**Uncharacterized protein (C4B63_11g305c) in Trypanosoma cruzi [A0A2V2VQU0]**

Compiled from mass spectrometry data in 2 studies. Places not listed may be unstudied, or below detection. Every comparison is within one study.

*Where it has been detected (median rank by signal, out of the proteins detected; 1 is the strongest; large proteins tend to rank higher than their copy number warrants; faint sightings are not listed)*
cultured cells (Trypanosoma cruzi with Rattus norvegicus); no. 460 of 3100 (1 study)
cultured cells; no. 480 of 3200 (1 study)
trypomastigotes; no. 690 of 2300 (1 study)

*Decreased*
cell-derived trypomastigotes vs epimastigotes [Trypanosoma cruzi Sylvio X10 cell culture-derived trypomastigotes from infected H9-C2 cardiomyocyte cultures vs Trypanosoma cruzi Sylvio X10 epimastigotes from axenic culture]: 1.9× (n=4)